ARHGEF11 – Rho guanine nucleotide exchange factor 11 in Homo sapiens (entries 1 to 224 of 449)

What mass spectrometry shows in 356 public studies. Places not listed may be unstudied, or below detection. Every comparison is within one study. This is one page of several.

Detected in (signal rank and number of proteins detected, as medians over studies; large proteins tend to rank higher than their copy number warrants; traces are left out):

• cardiac organoids [no. 610 of 6600 (1 study)]
• cardiac microtissue [no. 610 of 3300 (1 study)]
• MD55A3 cells [no. 1100 of 7700 (1 study)]
• SiHa cells [no. 510 of 1400 (1 study)]
• prefrontal cortex [no. 1300 of 8500 (1 study)]
• HCCLM3 cells [no. 1100 of 5800 (1 study)]
• SK-MEL-28 cells [no. 1700 of 11000 (1 study)]
• iPSC-derived neural cells [no. 1600 of 8300 (1 study)]
• CA1 region of hippocampus [no. 1400 of 5300 (1 study)]
• OV81.2 cells [no. 1700 of 7200 (1 study)]
• mesenchymal stem cells [no. 1600 of 6900 (2 studies, 1200 to 2100)]
• iPSC-derived neuronal cells [no. 1800 of 7600 (1 study)]
• NB1 cells [no. 1900 of 8300 (2 studies, 1000 to 2700)]
• iPSC-derived cortical neurons [no. 1500 of 4600 (1 study)]
• THP-1 macrophages (Homo sapiens with Vaccinia virus) [no. 1800 of 7200 (1 study)]
• iPSC-derived retinal pigment epithelium [no. 1900 of 7600 (1 study)]
• cancer cell lines [no. 1900 of 6900 (2 studies, 880 to 2900)]
• perirhinal cortex [no. 1600 of 4900 (1 study)]
• WM239A cells [no. 2100 of 7200 (1 study)]
• entorhinal cortex [no. 1800 of 4800 (1 study)]
• midbrain organoids [no. 2000 of 6300 (1 study)]
• D283 Med cells [no. 2500 of 9600 (1 study)]
• metastatic pancreatic ductal adenocarcinoma tumor [no. 2100 of 7000 (1 study)]
• blood neutrophils [no. 1800 of 4800 (2 studies, 290 to 3300)]
• HFFF2 cells [no. 2100 of 6700 (1 study)]
• temporal lobe [no. 1600 of 3800 (1 study)]
• dentate gyrus [no. 1800 of 4900 (1 study)]
• Hs 578T cells [no. 2000 of 5500 (1 study)]
• MRC-5 cells (Homo sapiens with Simian adenovirus Y25 with Severe acute respiratory syndrome coronavirus 2) [no. 2200 of 5900 (1 study)]
• foreskin fibroblasts [no. 2400 of 7200 (1 study)]
• MRC-5 cells [no. 2200 of 5900 (1 study)]
• NCI-H929 cells [no. 2700 of 8500 (1 study)]
• premotor cortex [no. 1800 of 3700 (1 study)]
• BT-20 cells [no. 2600 of 8100 (1 study)]
• MEL202 R625G-DEG cells [no. 2600 of 7900 (1 study)]
• lentoid bodies [no. 2800 of 8700 (1 study)]
• neutrophils [no. 1600 of 2900 (1 study)]
• induced neurons [no. 2600 of 7600 (3 studies, 2600 to 4600)]
• melanoma [no. 2600 of 7400 (2 studies, 2200 to 3000)]
• HFFF2 cells (Homo sapiens with Human betaherpesvirus 5) [no. 2500 of 6800 (1 study)]
• MFM223 and MDA-MB-231 cells [no. 2600 of 6900 (1 study)]
• Ishikawa cells [no. 2600 of 6800 (1 study)]
• occipital cortex [no. 1900 of 3800 (1 study)]
• motor cortex [no. 1700 of 3000 (1 study)]
• MelJuSo cells [no. 2600 of 6700 (1 study)]
• hippocampus [no. 2100 of 4200 (3 studies, 1300 to 2300)]
• cortical organoids [no. 2400 of 5500 (2 studies, 2100 to 2700)]
• A549 cells (Homo sapiens with Simian adenovirus Y25 with Severe acute respiratory syndrome coronavirus 2) [no. 2600 of 6400 (1 study)]
• 1321N1 cells [no. 3400 of 11000 (1 study)]
• PEO1 cells [no. 2600 of 6300 (1 study)]
• fibroblasts [no. 2800 of 7000 (2 studies, 2400 to 3100)]
• SW1710 cells [no. 1700 of 2500 (1 study)]
• cerebral cortex [no. 2500 of 5500 (4 studies, 1200 to 2900)]
• synovial membrane [no. 2800 of 7000 (1 study)]
• K029A cells [no. 2700 of 6600 (1 study)]
• THP-1 macrophages [no. 2500 of 5500 (4 studies, 1400 to 3400)]
• temporal cortex [no. 2400 of 4800 (2 studies, 2300 to 2400)]
• ARPE-19 cells [no. 3100 of 8300 (1 study)]
• OV231 cells [no. 2900 of 7200 (1 study)]
• LS180 cells [no. 3600 of 11000 (1 study)]
• bronchoalveolar lavage fluid [no. 2300 of 4600 (1 study)]
• NCI-H2030 cells [no. 2800 of 6200 (1 study)]
• Huh7 cells (Homo sapiens with MERS coronavirus) [no. 2900 of 6900 (1 study)]
• MCF7 and T47D cells [no. 3000 of 7400 (1 study)]
• kidney tubular epithelial cells [no. 3400 of 9200 (1 study)]
• testis [no. 2700 of 5700 (1 study)]
• KBM-7 cells [no. 3100 of 7500 (1 study)]
• TT cells [no. 3200 of 8100 (1 study)]
• fibroblasts (Homo sapiens with Murine respirovirus) [no. 3100 of 7300 (1 study)]
• embryoid bodies [no. 3100 of 7200 (1 study)]
• AML cells [no. 2900 of 6200 (2 studies, 2500 to 3300)]
• renal proximal tubular epithelial cells (Homo sapiens with BK polyomavirus) [no. 3200 of 7500 (1 study)]
• frontal cortex [no. 2700 of 5300 (2 studies, 1200 to 4100)]
• urothelial cells (Homo sapiens with BK polyomavirus) [no. 3200 of 7500 (1 study)]
• fibroblasts (Homo sapiens with Human betaherpesvirus 5) [no. 3100 of 6900 (1 study)]
• OCI-AML3 cells [no. 2000 of 2900 (1 study)]
• monocyte-derived macrophages [no. 2800 of 5700 (4 studies, 1800 to 3100)]
• renal proximal tubular epithelial cells [no. 3200 of 7500 (1 study)]
• tumor [no. 3000 of 6200 (1 study)]
• urothelial cells [no. 3200 of 7500 (1 study)]
• hippocampal graft (Homo sapiens with Mus musculus) [no. 3300 of 7600 (1 study)]
• BT-549 cells [no. 3000 of 6100 (2 studies, 2900 to 3100)]
• MNT-1 cells [no. 2900 of 5800 (2 studies, 2500 to 3300)]
• HFFF-TERT fibroblasts (Homo sapiens with human cytomegalovirus) [no. 2900 of 5800 (1 study)]
• DU145 cells [no. 3000 of 6000 (1 study)]
• HLE-B3 cells [no. 2600 of 4600 (1 study)]
• cancer-associated fibroblasts [no. 3200 of 6700 (2 studies, 2700 to 3700)]
• iPSC-derived neurons [no. 3400 of 7500 (4 studies, 2100 to 4500)]
• KM12L4a cells [no. 3000 of 5600 (1 study)]
• LM2 cells [no. 3500 of 7400 (1 study)]
• brain [no. 3200 of 6300 (1 study)]
• SH-SY5Y cells [no. 3500 of 7500 (11 studies, middle half 2900 to 3700)]
• white matter [no. 3400 of 6900 (1 study)]
• A549 cells (Homo sapiens with Influenza A virus) [no. 3800 of 8800 (2 studies, 2800 to 4800)]
• lung [no. 4000 of 9800 (2 studies, 3600 to 4500)]
• SNU-C5 cells (Homo sapiens with Escherichia coli) [no. 3900 of 9100 (1 study)]
• iPSC-derived dopaminergic neurons [no. 3800 of 8800 (1 study)]
• SNU-C5 cells [no. 3700 of 8000 (1 study)]
• 22Rv1 cells [no. 3500 of 7000 (2 studies, 3200 to 3700)]
• TIG-3 cells [no. 3400 of 6700 (1 study)]
• pleura [no. 3100 of 5500 (1 study)]
• HFFF-TERT fibroblasts (Homo sapiens with Human betaherpesvirus 5) [no. 3500 of 7000 (2 studies, 2900 to 4100)]
• SK-N-SH cells (Homo sapiens with Severe acute respiratory syndrome coronavirus 2) [no. 2800 of 4600 (1 study)]
• transplanted colon organoids [no. 3400 of 6700 (1 study)]
• OVCAR-8 cells [no. 3300 of 6300 (2 studies, 2700 to 4000)]
• KGN cells [no. 2700 of 4100 (1 study)]
• pancreatic neuroendocrine neoplasm [no. 3500 of 7000 (1 study)]
• trophectoderm-like cells [no. 3900 of 8600 (1 study)]
• MM.1S cells [no. 3700 of 7600 (2 studies, 3000 to 4400)]
• HEK293T cells [no. 3800 of 8100 (9 studies, middle half 3200 to 4700)]
• A549 cells (Homo sapiens with Severe acute respiratory syndrome coronavirus 2) [no. 3300 of 6000 (2 studies, 2700 to 3800)]
• medulloblastoma tumor [no. 3900 of 8300 (1 study)]
• substantia nigra [no. 3100 of 5200 (1 study)]
• skeletal muscle [no. 3000 of 5100 (1 study)]
• intestinal organoid monolayers (Homo sapiens with microbial community) [no. 3400 of 6300 (1 study)]
• monocytes [no. 2700 of 3900 (1 study)]
• ovarian clear cell carcinoma cells [no. 3400 of 6100 (1 study)]
• valve interstitial cells [no. 3800 of 7600 (1 study)]
• MIA PaCa-2 cells [no. 3500 of 6500 (2 studies, 3200 to 3800)]
• MCF7 cells [no. 3800 of 7800 (7 studies, 690 to 5200)]
• pancreatic cancer cells [no. 3400 of 6300 (3 studies, 1900 to 4300)]
• cervical squamous cell carcinoma cells [no. 3500 of 6300 (1 study)]
• MCF10A cells [no. 3600 of 6800 (4 studies, 2500 to 4900)]
• retinal pigment epithelium [no. 3700 of 7100 (1 study)]
• breast tumor [no. 3300 of 5400 (2 studies, 2400 to 4100)]
• iPSC-derived cardioids [no. 3000 of 4600 (1 study)]
• medulloblastoma [no. 3900 of 7700 (2 studies, 3800 to 4000)]
• embryonic stem cells [no. 4300 of 9300 (2 studies, 3500 to 5100)]
• T47D cells [no. 3200 of 5200 (2 studies, 2800 to 3600)]
• KCNR cells [no. 4200 of 8700 (1 study)]
• hTERT RPE-1 cells [no. 4000 of 7800 (2 studies, 2900 to 5000)]
• A549-ACE2 cells (Homo sapiens with Severe acute respiratory syndrome coronavirus 2) [no. 3600 of 6300 (1 study)]
• MDA-MB-468 cells [no. 3700 of 6700 (3 studies, 3600 to 4200)]
• cerebral organoids [no. 3900 of 7500 (3 studies, 3400 to 4500)]
• RC-K8 cells [no. 4000 of 7800 (1 study)]
• HFFF-TERT fibroblasts [no. 3800 of 6900 (2 studies, 3700 to 3800)]
• PANC-1 cells [no. 4100 of 7800 (3 studies, 3100 to 5200)]
• cultured breast cell line [no. 3800 of 6900 (1 study)]
• colon [no. 3200 of 4800 (1 study)]
• LGG275 astrocytoma cells [no. 3400 of 5300 (1 study)]
• A375 cells [no. 3600 of 6200 (8 studies, middle half 3200 to 3800)]
• HFFF-TERT fibroblasts (Homo sapiens with Vaccinia virus) [no. 3900 of 6900 (2 studies, 3800 to 3900)]
• A-498 cells [no. 4000 of 7400 (1 study)]
• right atrium [no. 3300 of 5200 (1 study)]
• induced pluripotent stem cells [no. 4100 of 7700 (6 studies, 2500 to 5400)]
• SK-BR-3 cells [no. 3500 of 5600 (1 study)]
• HT-1080 cells [no. 4300 of 8500 (2 studies, 4000 to 4600)]
• head and neck squamous cell carcinoma tumor [no. 4500 of 9200 (1 study)]
• LNCaP cells [no. 3600 of 6000 (3 studies, 1700 to 5400)]
• A549-ACE2 cells [no. 3700 of 6300 (1 study)]
• MAST109 cells [no. 4400 of 8700 (1 study)]
• Huh7 cells (Homo sapiens with SARS coronavirus) [no. 3800 of 6500 (1 study)]
• A549 cells [no. 4000 of 7300 (16 studies, middle half 3400 to 4400)]
• HaCaT cells [no. 4300 of 8400 (3 studies, 4200 to 5000)]
• Mast97 cells [no. 4400 of 8700 (1 study)]
• OVCAR-3 cells [no. 4400 of 8700 (2 studies, 3200 to 5700)]
• RKO cells [no. 4100 of 7200 (2 studies, 3500 to 4600)]
• HCT116 cells [no. 4300 of 7800 (9 studies, middle half 4100 to 4700)]
• colon goblet cells [no. 4000 of 6800 (1 study)]
• NT2-D1 cells [no. 3400 of 4800 (1 study)]
• CD34+ hematopoietic stem/progenitor cells [no. 4000 of 7000 (1 study)]
• lung tumor [no. 3900 of 6600 (2 studies, 3600 to 4200)]
• iPSC-derived macrophages [no. 4100 of 7200 (2 studies, 3500 to 4700)]
• adrenal gland [no. 4000 of 6900 (2 studies, 3700 to 4400)]
• MDA-MB-231-LM2 cells [no. 3600 of 5600 (1 study)]
• GSC456 glioblastoma stem cells [no. 4100 of 7000 (1 study)]
• dermal fibroblasts [no. 4100 of 7200 (2 studies, 3600 to 4600)]
• HT-29 cells [no. 4700 of 9100 (3 studies, 4600 to 5300)]
• iPSC-derived cardiomyocytes [no. 4000 of 6500 (3 studies, 3900 to 5000)]
• BT-474 cells [no. 3700 of 5600 (3 studies, 3300 to 5700)]
• prostate cancer cells [no. 4500 of 8400 (2 studies, 2900 to 6100)]
• MDA-MB-231 cells [no. 4000 of 6600 (9 studies, middle half 2300 to 4600)]
• Merkel cell carcinoma xenograft tumor (Homo sapiens with Mus musculus) [no. 5100 of 11000 (1 study)]
• skin tumor [no. 4000 of 6500 (1 study)]
• soleus muscle [no. 3800 of 5800 (1 study)]
• PC-3 cells [no. 4300 of 7500 (5 studies, 3900 to 5700)]
• A2780 cells [no. 4300 of 7600 (2 studies, 3900 to 4800)]
• endothelial colony forming cells [no. 4600 of 8300 (1 study)]
• fibroblasts (Homo sapiens with human cytomegalovirus) [no. 4100 of 6600 (1 study)]
• mesangial cells [no. 4200 of 6800 (1 study)]
• N/TERT-1 keratinocytes [no. 4200 of 6900 (1 study)]
• KM12 cells [no. 4100 of 6700 (1 study)]
• SK-MEL-2 cells [no. 4100 of 6600 (1 study)]
• cultured adipocytes [no. 3900 of 6000 (1 study)]
• SUM159PT cells [no. 4100 of 6400 (2 studies, 3500 to 4600)]
• dermal microvascular endothelial cells [no. 4200 of 6700 (2 studies, 4100 to 4200)]
• HEK293 cells [no. 4600 of 8200 (9 studies, middle half 3900 to 5000)]
• HaCaT cells (Homo sapiens with Human alphaherpesvirus 1) [no. 4200 of 6600 (1 study)]
• pancreatic tumor [no. 4600 of 8200 (2 studies, 4200 to 5100)]
• COR-L24 cells [no. 4700 of 8500 (1 study)]
• bronchial epithelial cells [no. 3800 of 5500 (1 study)]
• kidney [no. 4100 of 6400 (1 study)]
• LS1034 cells [no. 4600 of 7900 (1 study)]
• U2OS cells [no. 4600 of 7800 (6 studies, 3200 to 5200)]
• 1BR3-hTERT cells [no. 4500 of 7400 (1 study)]
• AsPC-1 cells [no. 4300 of 6700 (1 study)]
• T-REx-293 cells [no. 4900 of 8900 (1 study)]
• HUVEC [no. 4900 of 8900 (2 studies)]
• K562 cells [no. 4600 of 7700 (6 studies, 3600 to 5600)]
• DLD-1 cells [no. 5000 of 8900 (3 studies, 4300 to 6100)]
• THP-1 cells [no. 4300 of 6500 (2 studies, 3900 to 4600)]
• colon organoids [no. 4600 of 7500 (1 study)]
• SaOS-2 cells [no. 4400 of 7000 (1 study)]
• Huh7 cells [no. 4600 of 7600 (5 studies, 3400 to 6200)]
• BLM cells [no. 4700 of 7700 (1 study)]
• SK-N-BE(2) cells [no. 4600 of 7600 (1 study)]
• pancreatic islets [no. 4500 of 6900 (1 study)]
• iPSC-derived microglia [no. 4300 of 6500 (1 study)]
• aortic endothelial cells [no. 5000 of 8600 (1 study)]
• Jurkat cells [no. 4900 of 8400 (3 studies, 4800 to 5600)]
• liver endothelial cells [no. 5000 of 8400 (1 study)]
• VL-17A cells [no. 4300 of 6100 (1 study)]
• HepG2 cells [no. 4900 of 8000 (4 studies, 3000 to 5100)]
• colon cancer cells [no. 4300 of 6100 (1 study)]
• QBI-293 cells [no. 4600 of 7000 (1 study)]
• HAP1 cells [no. 5100 of 8600 (3 studies, 5000 to 5900)]
• GP2d cells [no. 4600 of 6700 (1 study)]
• glioblastoma cells [no. 5200 of 8700 (2 studies, 4400 to 6100)]
• iPSC-derived midbrain progenitor cells [no. 4600 of 6700 (1 study)]
• JJN-3 cells [no. 5200 of 8400 (1 study)]
• Huh7 cells (Homo sapiens with Severe acute respiratory syndrome coronavirus 2) [no. 4900 of 7600 (1 study)]
• NCI-H660 cells [no. 5500 of 9500 (1 study)]
• 293T cells [no. 4900 of 7600 (1 study)]
• colorectal tumor [no. 5700 of 10000 (1 study)]